== Proteome of ejaculated boar (Sus scrofa) spermatozoa (1 to 423 of 1269) ==

Semen pooled from fertile Pietrain boars was separated from its seminal plasma. The spermatozoa were washed through a Percoll gradient and PBS to strip loosely held fluid proteins, and then lysed in SDS. The extract was fractionated on a gel and analysed by LC-MS/MS. At ejaculation, sperm mix with secretions of the accessory sex glands, and some seminal plasma proteins bind to the sperm surface and alter its membrane properties.

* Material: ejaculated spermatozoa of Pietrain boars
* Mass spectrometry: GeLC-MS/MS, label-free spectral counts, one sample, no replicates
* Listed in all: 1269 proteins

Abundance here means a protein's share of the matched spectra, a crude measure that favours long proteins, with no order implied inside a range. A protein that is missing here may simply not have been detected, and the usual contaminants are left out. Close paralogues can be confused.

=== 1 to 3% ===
* A0A480X8Q0, Tubulin beta chain
* A0A8D0KBP3, Heat shock 70 kDa protein 1-like
* A0A8D0PR66, Acrosin-binding protein
* A0A8D0Z542, Polycystic kidney disease and receptor for egg jelly-related protein
* A0A8D1FN25, Acrosin
* A0A8D1U211, Kazal-like domain-containing protein
* ATP5F1B, ATP synthase subunit beta [K7GLT8]
* C4H1orf56, submitted name: Chromosome 4 C1orf56 homolog [A0A8D0XNL4]
* FN1, Fibronectin [A0A8D1S2V5]
* IL4I1, Amine oxidase [F1RHU4]
* LOC100155138, Tubulin alpha chain [A0A5G2R278]
* MFGE8, submitted name: Milk fat globule EGF and factor V/VIII domain containing [A0A4X1U5W0]
* ZPBP, submitted name: Zona pellucida-binding protein 1 [A0A4X1TC56]

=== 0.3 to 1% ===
* A0A480IZT0, submitted name: Cathepsin F
* A0A480XN09, Angiotensin-converting enzyme
* A0A481CXK8, Serine/threonine-protein phosphatase
* A0A4X1SHG0, Uncharacterized protein
* A0A4X1VU45, IZUMO family member 4
* A0A4X1VUI6, Jacalin-type lectin domain-containing protein
* A0A4X1W077, Transitional endoplasmic reticulum ATPase
* A0A8D0J5N7, ATP synthase subunit alpha
* A0A8D0LRP0, Pyruvate dehydrogenase E1 component subunit alpha
* A0A8D0LZ91, enoyl-CoA hydratase
* A0A8D0MF99, Angiotensin-converting enzyme
* A0A8D0NXJ1, Malate dehydrogenase
* A0A8D0UWC6, CUB domain-containing protein
* A0A8D1B627, Zonadhesin
* A0A8D1EVB3, Dynein axonemal heavy chain 17
* A0A8D1L8S2, Uncharacterized protein
* A0A8D1PY09, AAA+ ATPase domain-containing protein
* ACO2, Aconitate hydratase, mitochondrial [A0A8D0VDH7]
* ACTL7A, Actin-like protein 7A [A0A8D1FNL3]
* AS-A, submitted name: Arylsulfatase A [Q8WNR3]
* ATP1A2, Sodium/potassium-transporting ATPase subunit alpha [A0A4X1VV64]
* BSP1, submitted name: Binder of sperm 1 [A0A4X1W3D7]
* CABYR, RIIa domain-containing protein [A0A8D0NLU0]
* CCIN, submitted name: Calicin [F1ST87]
* CYCS, Cytochrome c [P62895]
* ELSPBP1, submitted name: Epididymal sperm-binding protein 1 [A0A4X1W1G9]
* ENO1, Alpha-enolase [A0A480WPU1]
* F1SMZ7, 60 kDa heat shock protein, mitochondrial
* FCGBP, submitted name: Fc fragment of IgG binding protein [A0A8D0Y5A4]
* HKDC1, hexokinase [A0A8D1DQB9]
* HSP90AA1, Heat shock protein HSP 90-alpha [A0A8I8C3K7]
* HSPA9, Stress-70 protein, mitochondrial [A0A287ADJ2]
* LDHAL6B, L-lactate dehydrogenase [A0A0K0KW08]
* LOC102158372, LRRC37A/B like protein 1 C-terminal domain-containing protein [A0A286ZIV7]
* LUZP2, submitted name: Leucine zipper protein 2 [A0A8D1EIA7]
* PDHB, Pyruvate dehydrogenase E1 component subunit beta [A0A5G2QSU5]
* PEBP4, submitted name: Phosphatidylethanolamine binding protein 4 [A0A4X1VEI0]
* PGAM2, Phosphoglycerate mutase [A0A8D0QR32]
* PGK2, Phosphoglycerate kinase [A0A8D0S725]
* PKD2L2, submitted name: Polycystin 2 like 2, transient receptor potential cation channel [I3LK18]
* PPEF1, Serine/threonine-protein phosphatase with EF-hands [I3LR47]
* PRDX5, Peroxiredoxin-5 [A0A4X1V8R7]
* PRKACA, cAMP-dependent protein kinase catalytic subunit alpha [A0A4X1VAB5]
* PRKAR2A, cAMP-dependent protein kinase type II-alpha regulatory subunit [C1PIG4]
* PSP-I, submitted name: Major seminal plasma glycoprotein PSP-I [A0A286ZPA9]
* RAB2A, Ras-related protein Rab-2A [A0A0B8RSC2]
* SLC25A31, ADP/ATP translocase [F1RRA6]
* SPACA1, submitted name: Sperm acrosome membrane-associated protein 1 [A0A8D1G744]
* SPAM1, Hyaluronidase [A0A8D0XRK2]
* SPESP1, Sperm equatorial segment protein 1 [A0A4X1T5L6]
* THBS1, Thrombospondin-1 [A0A8D1EM25]
* TPPP2, submitted name: Tubulin polymerization promoting protein family member 2 [A0A8D0QLY7]
* UQCRC1, submitted name: Cytochrome b-c1 complex subunit 1, mitochondrial [A0A4X1T0P2]
* ZPBP2, submitted name: Zona pellucida binding protein 2 [C8C4M8]

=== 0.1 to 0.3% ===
* A0A287AE08, submitted name: Disintegrin and metalloproteinase domain-containing protein 9
* A0A480K3B4, submitted name: Leucine-rich repeat-containing protein 37A2
* A0A480T4V2, submitted name: Ran-binding protein 17
* A0A480THM2, Tubulin beta chain
* A0A480VND1, NADH dehydrogenase [ubiquinone] 1 alpha subcomplex subunit 10, mitochondrial
* A0A480YFM9, T-complex protein 1 subunit theta
* A0A480Z3Y7, Tripeptidyl-peptidase 2
* A0A480ZC83, submitted name: Cytochrome b-c1 complex subunit 2, mitochondrial
* A0A4X1SSY6, Clathrin heavy chain
* A0A4X1T0Y5, Letm1 RBD domain-containing protein
* A0A4X1T5H9, Sperm acrosome associated 9
* A0A4X1TA12, ATP synthase subunit b
* A0A4X1TM26, Glycerol-3-phosphate dehydrogenase
* A0A4X1U4M8, NADH dehydrogenase [ubiquinone] 1 alpha subcomplex subunit 13
* A0A4X1UBF8, Uncharacterized protein
* A0A4X1UG84, Medium-chain specific acyl-CoA dehydrogenase, mitochondrial
* A0A4X1URH2, Thioredoxin domain-containing protein
* A0A4X1UTU1, Peptidase S1 domain-containing protein
* A0A4X1VEE8, Cylicin N-terminal domain-containing protein
* A0A4X1VFA5, AAA+ ATPase domain-containing protein
* A0A4X1VG08, EF-hand domain-containing protein
* A0A4X1VWL2, Axonemal dynein light intermediate polypeptide 1
* A0A4X1VX59, Cylicin N-terminal domain-containing protein
* A0A5G2QTR7, Disintegrin and metalloproteinase domain-containing protein 5-like
* A0A5G2RDZ2, ADP/ATP translocase
* A0A8D0I983, Uncharacterized protein
* A0A8D0IKE9, Transmembrane protein 190
* A0A8D0IW61, SCP domain-containing protein
* A0A8D0J6N7, Syntaxin-binding protein 2
* A0A8D0JB04, Citrate synthase
* A0A8D0JBE0, Aspartylglucosaminidase
* A0A8D0JT66, Dihydrolipoyl dehydrogenase
* A0A8D0K1H3, Cytochrome c1, heme protein, mitochondrial
* A0A8D0LP24, T-complex protein 1 subunit zeta
* A0A8D0M001, Disintegrin and metalloproteinase domain-containing protein 1a-like
* A0A8D0MST9, Peptidase S1 domain-containing protein
* A0A8D0NFG6, AAA+ ATPase domain-containing protein
* A0A8D0Q536, Solute carrier family 2, facilitated glucose transporter member 3
* A0A8D0Q6K9, Dihydrolipoyllysine-residue succinyltransferase component of 2-oxoglutarate dehydrogenase complex, mitochondrial
* A0A8D0QBF5, Sperm associated antigen 6
* A0A8D0SNI5, Amine oxidase
* A0A8D0TL81, ABC transporter domain-containing protein
* A0A8D0TZH2, alpha-mannosidase
* A0A8D0U3P7, Aspartate aminotransferase
* A0A8D0V9G8, Spermatogenesis and centriole associated 1
* A0A8D0WBN9, Cullin-associated NEDD8-dissociated protein 1
* A0A8D0WHQ6, Cilia and flagella associated protein 57
* A0A8D0XSG5, BIG2 domain-containing protein
* A0A8D0Z467, SSD domain-containing protein
* A0A8D0ZUY3, MARVEL domain-containing protein
* A0A8D1A4D9, Ubiquitin-like domain-containing protein
* A0A8D1CGD3, Outer dynein arm-docking complex subunit 4
* A0A8D1F0K8, Triosephosphate isomerase
* A0A8D1FZ32, T-complex protein 1 subunit beta
* A0A8D1HVD1, Isocitrate dehydrogenase
* A0A8D1KCP9, Spermatogenesis associated 32
* A0A8D1Q477, isoleucine--tRNA ligase
* A0A8D1QV09, Nucleoporin 155
* A0A8D1R1C4, T-complex protein 1 subunit alpha
* A0A8D2A4H4, Acetyltransferase component of pyruvate dehydrogenase complex
* A0A8D2C2K2, UPAR/Ly6 domain-containing protein
* ACAD8, submitted name: Acyl-CoA dehydrogenase family member 8 [A0A4X1V9I9]
* ACLY, ATP-citrate synthase [A0A8D0NPF0]
* ACRV1, Acrosomal vesicle protein 1 [A0A8D1A9E6]
* ACSBG2, Long-chain-fatty-acid--CoA ligase ACSBG2 [A0A4X1VSP4]
* ACTG1, submitted name: Actin gamma 1 [A0A8D0UWY1]
* ACTL9, submitted name: Actin like 9 [F1SA46]
* ACTRT2, submitted name: Actin related protein T2 [A0A8D0S6Y1]
* ACTRT3, submitted name: Actin related protein T3 [A0A4X1VEG6]
* AK1, Adenylate kinase isoenzyme 1 [A0A8D1R2R2]
* AK7, submitted name: Adenylate kinase 7 [A0A8D0NRA5]
* ALDOA, Fructose-bisphosphate aldolase [A0A8D0P8B7]
* AQN-1, CUB domain-containing protein [A0A4X1SHD7]
* AQP7, submitted name: Aquaporin 7 [A0A8D0NZ66]
* ATP5C1, ATP synthase subunit gamma [A0A0B8RW24]
* ATP5PO, ATP synthase subunit O, mitochondrial [A0A4X1TQK3]
* ATP6V1A, H(+)-transporting two-sector ATPase [A0A4X1SXY5]
* BHMT, Betaine--homocysteine S-methyltransferase 1 [A0A8D1GQB6]
* CAPZA3, F-actin-capping protein subunit alpha [A0A8D0M9B4]
* CAPZB, F-actin-capping protein subunit beta [A0A8D0U9N5]
* CCDC63, submitted name: Coiled-coil domain containing 63 [A0A8D1AZ27]
* CCT3, T-complex protein 1 subunit gamma [A0A287AMZ2]
* CCT4, T-complex protein 1 subunit delta [A0A8D0WWU0]
* CCT5, T-complex protein 1 subunit epsilon [A0A8D0RJD8]
* CCT7, T-complex protein 1 subunit eta [A0A4X1W928]
* CFAP58, submitted name: Cilia and flagella associated protein 58 [A0A8D0IEL4]
* CHDH, Choline dehydrogenase [A0A4X1VKR3]
* CIMAP1A, Outer dense fiber of sperm tails 3 [A0A8D1CY36]
* CIMAP1B, submitted name: Outer dense fiber of sperm tails 3B [F1RXT6]
* CLMN, Calponin-homology (CH) domain-containing protein [A0A8D0TQL0]
* COX4I1, Cytochrome c oxidase subunit 4 [A0A8D1DPP8]
* CRISP2, ShKT domain-containing protein [A0A8D0YK93]
* CSNK2A1, non-specific serine/threonine protein kinase [A0A5G2R4G4]
* DNAH6, submitted name: Dynein axonemal heavy chain 6 [A0A4X1W0H1]
* DNAI2, submitted name: Dynein axonemal intermediate chain 2 [A0A4X1VPA7]
* DYNLL2, Dynein light chain [A0A4X1SKB8]
* ECHS1, Enoyl-CoA hydratase, mitochondrial [A0A287AA21]
* ETFDH, Electron transfer flavoprotein-ubiquinone oxidoreductase [A0A8W4FDI2]
* FAHD2A, Fumarylacetoacetase-like C-terminal domain-containing protein [A0A287AAP0]
* FHL1, submitted name: Four and a half LIM domains 1 [A0A8D0Q2S5]
* GARIN5B, submitted name: Golgi associated RAB2 interactor family member 5B [A0A5G2QK43]
* GLUL, Glutamine synthetase [A0A287AFJ1]
* GOT1, Aspartate aminotransferase, cytoplasmic [P00503]
* GP2, ZP domain-containing protein [A0A8D1DW76]
* GPC2, submitted name: Glypican 2 [A0A8D0QZT8]
* GPD2, Glycerol-3-phosphate dehydrogenase [A0A286ZKW5]
* GSTM3, Glutathione S-transferase [A0A8D1SUV4]
* HADHB, Trifunctional enzyme subunit beta, mitochondrial [A0A8D1VUA0]
* HIP1, I/LWEQ domain-containing protein [A0A8D0Q8P1]
* HSPA2, Heat shock-related 70 kDa protein 2 [A0A8E8U5E5]
* IMMT, MICOS complex subunit MIC60 [A0A8D0J3D3]
* IMPA1, Inositol-1-monophosphatase [A0A8D1MKA8]
* LAP3, Cytosol aminopeptidase [A0A8D0Q5G4]
* LDHC, L-lactate dehydrogenase [F1SFX0]
* LIPE, Hormone-sensitive lipase [A0A287BDE3]
* LOC100516797, submitted name: Cytosolic 5'-nucleotidase 1B [A0A4X1U7R5]
* LOC100517051, submitted name: Lysozyme-like protein 1 [A0A8D0UA14]
* LOC100736569, Membrane cofactor protein [A0A8D1DXA3]
* LONP1, Lon protease homolog, mitochondrial [A0A8D1CTV3]
* LY6K, submitted name: Lymphocyte antigen 6 family member K [A0A287ALH7]
* LYPD4, submitted name: LY6/PLAUR domain containing 4 [D3K5J4]
* LYZL4, submitted name: Lysozyme like 4 [A0A4X1THK7]
* MMEL1, submitted name: Membrane metalloendopeptidase like 1 [A0A5G2QU88]
* MROH2B, submitted name: Maestro heat like repeat family member 2B [A0A4X1T1L3]
* NDUFA9, NADH dehydrogenase [ubiquinone] 1 alpha subcomplex subunit 9, mitochondrial [A0A287AE88]
* NDUFS1, NADH-ubiquinone oxidoreductase 75 kDa subunit, mitochondrial [A0A8D1AAL8]
* NUP93, Nuclear pore complex protein Nup93 [A0A8D0LY85]
* ODAD2, submitted name: Armadillo repeat-containing protein 4 isoform 1 [A0A480NQN9]
* ODF2, Outer dense fiber protein 2 [A0A8D0W5F3]
* OGDH, 2-oxoglutarate dehydrogenase complex component E1 [A0A8D1UIQ1]
* PHB2, Prohibitin [A0A5G2QT83]
* PKM, Pyruvate kinase [A0A8D0YSZ7]
* PLCZ1, Phosphoinositide phospholipase C [A0A8D0VXN7]
* PRKAR1A, cAMP-dependent protein kinase type I-alpha regulatory subunit [A0A4X1SRN7]
* PRSSLY, submitted name: Y-linked serine-like protease [A0A481WVD4]
* RSPH6A, submitted name: Radial spoke head 6 homolog A [A0A287AGL6]
* SCCPDH, Saccharopine dehydrogenase-like oxidoreductase [A0A4X1T7E3]
* SDHA, Succinate dehydrogenase [ubiquinone] flavoprotein subunit, mitochondrial [A0A8D2ACY1]
* SLC25A12, submitted name: Solute carrier family 25 member 12 [A0A8D1PGY1]
* SLC25A3, Solute carrier family 25 member 3 [A0A4X1SQI8]
* SPACA3, Sperm acrosome membrane-associated protein 3 [A0A4X1TEC5]
* SPACA4, UPAR/Ly6 domain-containing protein [A0A8D0XCF2]
* SPR, Sepiapterin reductase [A0A4X1W9A7]
* SQOR, submitted name: Sulfide quinone oxidoreductase [F1SN58]
* SUCLA2, Succinate--CoA ligase [A0A480YBM2]
* TXNDC8, Thioredoxin domain-containing protein [A0A8D0J108]
* USP7, Ubiquitin carboxyl-terminal hydrolase 7 [F1RKZ6]
* YWHAZ, 14-3-3 protein zeta/delta [A0A4X1TV95]

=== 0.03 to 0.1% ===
* A0A287BAN5, Sodium/potassium-transporting ATPase subunit beta
* A0A287BD08, glycerol kinase
* A0A480EHC1, Cytochrome b-c1 complex subunit Rieske, mitochondrial
* A0A480EJB5, Triokinase/FMN cyclase
* A0A480ERX7, Uncharacterized protein C2orf61 homolog
* A0A480F228, Electron transfer flavoprotein subunit beta
* A0A480LMY7, Proteasome subunit beta
* A0A480M6P1, 26S proteasome non-ATPase regulatory subunit 11
* A0A480SD89, submitted name: CKLF-like MARVEL transmembrane domain-containing protein 2 isoform 1
* A0A480TCB5, submitted name: MICOS complex subunit MIC19 isoform 2
* A0A480TD90, Histone H4
* A0A480V3D2, Fumarate hydratase, mitochondrial
* A0A480W894, submitted name: Rho guanine nucleotide exchange factor 7 isoform e
* A0A480WQB6, Proteasome subunit beta
* A0A480XQH6, NADH dehydrogenase [ubiquinone] iron-sulfur protein 2, mitochondrial
* A0A480ZG17, Acetyl-coenzyme A synthetase
* A0A4X1SEE0, Coiled-coil domain containing 183
* A0A4X1SI72, Isocitrate dehydrogenase
* A0A4X1T2K9, Isocitrate dehydrogenase
* A0A4X1T5D2, Cilia and flagella associated protein 77
* A0A4X1TFV6, Transmembrane protein 202
* A0A4X1TGH0, WD repeat domain 64
* A0A4X1THF8, Glyceraldehyde-3-phosphate dehydrogenase
* A0A4X1TJY4, Golgi associated RAB2 interactor protein-like Rab2B-binding domain-containing protein
* A0A4X1U8T3, Inositol-3-phosphate synthase 1
* A0A4X1VHR3, Uncharacterized protein
* A0A4X1VMK4, submitted name: Coiled-coil domain-containing protein 151 isoform 1
* A0A4X1VXH7, IZUMO family member 2
* A0A8D0IA22, NADH dehydrogenase [ubiquinone] 1 alpha subcomplex subunit 2
* A0A8D0JU89, NADH dehydrogenase [ubiquinone] 1 alpha subcomplex subunit 12
* A0A8D0LE22, Cilia- and flagella-associated protein 45
* A0A8D0LFC0, Tubulin beta chain
* A0A8D0LLB5, ornithine aminotransferase
* A0A8D0LW90, 3-hydroxyisobutyrate dehydrogenase, mitochondrial
* A0A8D0LXE1, IF rod domain-containing protein
* A0A8D0MNU5, thioredoxin-disulfide reductase
* A0A8D0MP31, Testis expressed 55
* A0A8D0MQT0, NADH dehydrogenase [ubiquinone] 1 alpha subcomplex subunit 6
* A0A8D0P593, Ankyrin repeat and EF-hand domain containing 1
* A0A8D0PBW9, Multifunctional fusion protein
* A0A8D0PFR7, S-formylglutathione hydrolase
* A0A8D0PQH6, NADH dehydrogenase [ubiquinone] iron-sulfur protein 3, mitochondrial
* A0A8D0Q4V2, Ig-like domain-containing protein
* A0A8D0Q9S9, Electron transfer flavoprotein subunit alpha
* A0A8D0RHA5, Sperm associated antigen 17
* A0A8D0RSJ1, Acyl-CoA dehydrogenase family member 9, mitochondrial
* A0A8D0TSX2, AAA+ ATPase domain-containing protein
* A0A8D0V0L5, Dpy-19 like 2
* A0A8D0V3Z3, RGS domain-containing protein
* A0A8D0W8Q6, UBR-type domain-containing protein
* A0A8D0Z5A1, PMIS2 transmembrane protein
* A0A8D0ZBJ9, Hydroxysteroid dehydrogenase-like protein 2
* A0A8D0ZJB2, Uncharacterized protein
* A0A8D1BBC4, Importin N-terminal domain-containing protein
* A0A8D1CLR7, Uncharacterized protein
* A0A8D1CMS5, 10 kDa heat shock protein, mitochondrial
* A0A8D1CPW5, EF-hand domain-containing protein
* A0A8D1DC59, Stabilizer of axonemal microtubules 1
* A0A8D1G8U0, Solute carrier family 2, facilitated glucose transporter member 5
* A0A8D1IIK5, AAA+ ATPase domain-containing protein
* A0A8D1JAQ7, Ferritin
* A0A8D1KRD3, GRAM domain-containing protein
* A0A8D1L7J8, Fibrous sheath CABYR-binding protein
* A0A8D1LHV1, AAA+ ATPase domain-containing protein
* A0A8D1MNQ7, Actin-like protein 7B
* A0A8D1N244, Tetratricopeptide repeat protein 39B
* A0A8D1R630, Coiled-coil domain containing 40
* A0A8D1RUN9, Radial spoke head protein 9 homolog
* A0A8D1ST60, Superoxide dismutase
* A0A8D1U1D7, NADH dehydrogenase [ubiquinone] flavoprotein 2, mitochondrial
* A0A8D1ULI3, Succinate dehydrogenase [ubiquinone] iron-sulfur subunit, mitochondrial
* A0A8D1UYS6, Family with sequence similarity 183 member A
* A0A8D1ZGG5, Proteasome subunit alpha type
* ACADSB, Short/branched chain specific acyl-CoA dehydrogenase, mitochondrial [A0A4X1SF08]
* ACADVL, Very long-chain specific acyl-CoA dehydrogenase, mitochondrial [A0A8D0YF07]
* ACAT1, Acetyl-CoA acetyltransferase, mitochondrial [A0A8D0ZEA7]
* ADAM2, Disintegrin and metalloproteinase domain-containing protein 2 [A0A8D0TDU0]
* ADAM3A, A disintegrin and metallopeptidase domain 3-like [A0A4X1U6T5]
* AHCY, submitted name: Adenosylhomocysteinase [A0A287B4J2]
* AK8, Adenylate kinase 8 [A0A8I8X2A5]
* AKR1B1, Aldo-keto reductase family 1 member B1 [A0A0B8S0C2]
* ALDH2, Aldehyde dehydrogenase, mitochondrial [A0A4X1TA40]
* APEH, Acylamino-acid-releasing enzyme [A0A8D1FTJ0]
* APOO, MICOS complex subunit [A0A8D0R0S7]
* ARMC3, submitted name: Armadillo repeat containing 3 [A0A8D0YQZ7]
* ATP2B4, Calcium-transporting ATPase [A0A8D1J944]
* ATP5ME, ATP synthase F(0) complex subunit e, mitochondrial [Q9MYT8]
* ATP5MF, ATP synthase F(0) complex subunit f, mitochondrial [Q95339]
* ATP5PD, ATP synthase subunit d, mitochondrial [A0A8D0MU98]
* ATP6V1B2, Vacuolar proton pump subunit B [A0A8D1ZCZ1]
* ATP8B3, Phospholipid-transporting ATPase [A0A4X1VUB9]
* C12orf60, submitted name: Chromosome 12 open reading frame 60 [A0A8W4FL50]
* C1H15orf48, submitted name: Chromosome 1 C15orf48 homolog [A0A4X1SDB3]
* CALM1, EF-hand domain-containing protein [A0A287AUG4]
* CCDC39, Coiled-coil domain-containing protein 39 [A0A8D1PDR4]
* CFAP20, Cilia- and flagella-associated protein 20 [F2Z513]
* CFAP43, Cilia- and flagella-associated protein 43 [A0A5G2QY67]
* CFAP44, submitted name: Cilia and flagella associated protein 44 [I3LHM8]
* CISD1, CDGSH iron-sulfur domain-containing protein 2 [A0A4X1VB39]
* COL18A1, submitted name: Collagen type XVIII alpha 1 chain [A0A8D1A647]
* COX5A, Cytochrome c oxidase subunit 5A, mitochondrial [F1SJ34]
* COX5B, Cytochrome c oxidase subunit 5B, mitochondrial [Q5S3G4]
* COX6B2, Cytochrome c oxidase subunit [A0A8D0ZCX2]
* CPVL, submitted name: Carboxypeptidase vitellogenic like [A0A4X1TGI5]
* CUL3, Cullin family profile domain-containing protein [A0A8D1TP15]
* CYB5R1, submitted name: Cytochrome b5 reductase 1 [A0A286ZXF1]
* DNAH1, AAA+ ATPase domain-containing protein [A0A8D1YIN1]
* DNAH10, AAA+ ATPase domain-containing protein [A0A8D1T132]
* DNAI1, submitted name: Dynein axonemal intermediate chain 1 [A0A286ZPL5]
* DNAJB13, J domain-containing protein [A0A8D0ZSR5]
* DNAL1, Dynein axonemal light chain 1 [A0A8D1DST7]
* DNPEP, Aspartyl aminopeptidase [A0A8D2C657]
* DPP7, submitted name: Dipeptidyl peptidase 7 [A0A286ZJD8]
* DYNLL1, Dynein light chain [D9U8D1]
* DYNLT2, submitted name: T-complex-associated-testis-expressed 3 [A0A4X1VXA3]
* EFCAB5, submitted name: EF-hand calcium binding domain 5 [A0A287B7D9]
* EFR3A, submitted name: EFR3 homolog A [A0A8W4F9U9]
* FAM3D, Actin-associated protein FAM107A [A0A5G2R7E3]
* FDXR, NADPH:adrenodoxin oxidoreductase, mitochondrial [A0A287ASY8]
* FTH1, Ferritin [A0A8D1KMQ5]
* FUNDC2, FUN14 domain-containing protein 2 [Q864V5]
* GATD3, Glutamine amidotransferase-like class 1 domain-containing protein 3A, mitochondrial [A0A8D1XEB2]
* GDI2, Rab GDP dissociation inhibitor [A0A8D0ZPY6]
* GGH, folate gamma-glutamyl hydrolase [A0A4X1V297]
* HADH, 3-hydroxyacyl-CoA dehydrogenase [A0A4X1UT70]
* HBB, Globin family profile domain-containing protein [A0A5G2QRW3]
* HEXB, Beta-hexosaminidase [D0G6X8]
* HINT3, Adenosine 5'-monophosphoramidase HINT3 [A0A8D0XGE2]
* HSD17B10, submitted name: Hydroxysteroid 17-beta dehydrogenase 10 [A0A8D0QWP1]
* HSPA4L, submitted name: Heat shock protein family A (Hsp70) member 4 like [A0A8D1M2E8]
* HYDIN, submitted name: HYDIN axonemal central pair apparatus protein [A0A4X1SMY0]
* IDE, submitted name: Insulin degrading enzyme [A0A4X1UV52]
* IDH1, Isocitrate dehydrogenase [A0A8D1EGL4]
* IDH2, Isocitrate dehydrogenase [A0A286ZYE6]
* IGBP1, Immunoglobulin binding protein 1 [K7GQ35]
* IQGAP2, Ras GTPase-activating-like protein IQGAP2 [A0A8D0QSV5]
* KIF9, Kinesin-like protein [A0A4X1T563]
* KLHL10, submitted name: Kelch like family member 10 [A0A4X1U7Q6]
* LDHA, L-lactate dehydrogenase [A0A8D0SPY0]
* LOC100049687, A disintegrin and metallopeptidase domain 3-like [A0A4X1VVS6]
* LOC100525589, submitted name: Disintegrin and metalloproteinase domain-containing protein 20-like [A0A4X1U3R0]
* LOC110255331, Uncharacterized protein [A0A286ZVQ0]
* LOC110261265, NTR domain-containing protein [A0A8D1C775]
* LTF, Lactotransferrin [A0A4X1T9C7]
* MAN2B2, Alpha-mannosidase [A0A8D0YBL5]
* MAN2C1, alpha-mannosidase [A0A8D1EYP5]
* MDH1, Malate dehydrogenase [A0A5G2QPX2]
* MPC2, Mitochondrial pyruvate carrier [A0A8D0ING5]
* MROH1, Maestro heat-like repeat-containing protein family member 1 [A0A8D1N4Z6]
* MS4A14, submitted name: Membrane spanning 4-domains A14 [I3LD34]
* MT-CO2, Cytochrome c oxidase subunit 2 [P50667]
* NAXD, ATP-dependent (S)-NAD(P)H-hydrate dehydratase [A0A4X1U774]
* NDUFA7, NADH dehydrogenase [ubiquinone] 1 alpha subcomplex subunit 7 [A0A4X1VLA2]
* NDUFA8, NADH dehydrogenase [ubiquinone] 1 alpha subcomplex subunit 8 [F1SLR1]
* NDUFB10, NADH dehydrogenase [ubiquinone] 1 beta subcomplex subunit 10 [I3LDC3]
* NDUFB4, NADH dehydrogenase [ubiquinone] 1 beta subcomplex subunit 4 [A0A8D1I4J9]
* NDUFB7, NADH dehydrogenase [ubiquinone] 1 beta subcomplex subunit 7 [F1SCH1]
* NDUFB9, NADH dehydrogenase [ubiquinone] 1 beta subcomplex subunit 9 [A0A4X1T0A8]
* NDUFS7, NADH dehydrogenase [ubiquinone] iron-sulfur protein 7, mitochondrial [A0A8D1J578]
* NDUFV1, NADH dehydrogenase [ubiquinone] flavoprotein 1, mitochondrial [A0A4X1SZP7]
* NME2, Nucleoside diphosphate kinase B [Q2EN76]
* NPEPPS, Aminopeptidase [A0A8D1IV89]
* NUP188, Nucleoporin NUP188 [A0A4X1TP64]
* NUP205, submitted name: Nucleoporin 205 [A0A8D0J127]
* PARK7, protein deglycase [A0A8D0IT98]
* PEBP1, Phosphatidylethanolamine-binding protein 1 [A0A8D1IYQ4]
* PFKM, ATP-dependent 6-phosphofructokinase [A0A287B8N1]
* PFN3, Profilin [A0A4X1SF04]
* PGK1, Phosphoglycerate kinase [F1RPH0]
* PHB, Prohibitin [A0A0B8RZA3]
* PLBD1, Phospholipase B-like [A0A4X1V6I0]
* PLCD4, Phosphoinositide phospholipase C [A0A4X1UIS9]
* PRMT5, Protein arginine N-methyltransferase 5 [A0A8D0P9U7]
* PROS1, Vitamin K-dependent protein S [A0A287A6Q0]
* PSMA1, Proteasome subunit alpha type [A0A8D1HZD4]
* PSMA6, Proteasome subunit alpha type [A0A8D1LDG2]
* PSMA8, Proteasome subunit alpha type [A0A4X1VLE1]
* PSMD2, 26S proteasome non-ATPase regulatory subunit 2 [A0A8D1ARU6]
* PSMD3, submitted name: Proteasome 26S subunit, non-ATPase 3 [A0A4X1UF06]
* PTI, BPTI/Kunitz inhibitor domain-containing protein [A0A8D0PB08]
* RAB14, Ras-related protein Rab-14 [A0A8D1BT00]
* RAB2B, submitted name: RAB2B, member RAS oncogene family [A0A8D0RT92]
* RAB30, Prolylcarboxypeptidase [A0A8D1E7N8]
* RNASE9, Inactive ribonuclease-like protein 9 [A0A8D0YG19]
* ROPN1, Ropporin-1A [A0A8D0HP60]
* SEPTIN4, Septin-4 [A0A5G2QVH7]
* SERPINE2, submitted name: Serpin family E member 2 [A0A4X1U844]
* SH3GLB1, Endophilin-B1 [A0A8D0QM53]
* SIRT5, NAD-dependent protein deacylase sirtuin-5, mitochondrial [A0A8D1I6P1]
* SLC25A1, Citrate transport protein [A0A5G2QHR5]
* SLC25A20, submitted name: Solute carrier family 25 member 20 [A0A8D1B9M4]
* SLC26A8, submitted name: Solute carrier family 26 member 8 [A0A287AL46]
* SLFNL1, submitted name: Schlafen like 1 [A0A287B2E0]
* SOD1, Superoxide dismutase [Cu-Zn] [P04178]
* SPA17, Sperm surface protein Sp17 [A0A8D0M0X5]
* SPINK2, submitted name: Serine peptidase inhibitor Kazal type 2 [A0A4X1TSF7]
* SUCLG1, Succinate--CoA ligase [A0A4X1W5G4]
* SYPL1, submitted name: Synaptophysin like 1 [A0A4X1V845]
* TEX54, submitted name: Testis expressed 54 [A0A8W4FMD0]
* TSSK1, non-specific serine/threonine protein kinase [A0A8D1GP49]
* TSSK4, non-specific serine/threonine protein kinase [A0A4X1SQN8]
* UBA1, E1 ubiquitin-activating enzyme [A0A5K1U589]
* UNC119B, short-chain acyl-CoA dehydrogenase [A0A4X1T6Q8]
* UQCRB, Cytochrome b-c1 complex subunit 7 [A0A4X1U2M7]
* VAMP3, Vesicle-associated membrane protein 3 [A0A287BEC7]
* VAPA, Vesicle-associated membrane protein-associated protein A [A0A8D2C2G5]
* VAT1, submitted name: Vesicle amine transport 1 [A0A8D0YLH0]
* XPO1, submitted name: Exportin 1 [A0A4X1W5Y2]

Acrosomal proteins involved in binding and penetrating the egg coat and in fusing with the egg rank high, among them acrosin, acrosin-binding protein, zona pellucida-binding protein 1, SPACA1, SPESP1, the hyaluronidase SPAM1 and zonadhesin. Proteins that sperm pick up from epididymal and seminal fluids also appear, such as MFGE8, binder of sperm 1, epididymal sperm-binding protein 1, the spermadhesin PSP-I and fibronectin. Energy metabolism is represented by sperm-specific isoforms such as phosphoglycerate kinase 2 and the ADP/ATP translocase SLC25A31, alongside mitochondrial ATP synthase subunits. Values are each protein's share of the spectra, not absolute amounts. They come from a single pool of semen from several boars, so any repeats are technical rather than from separate animals.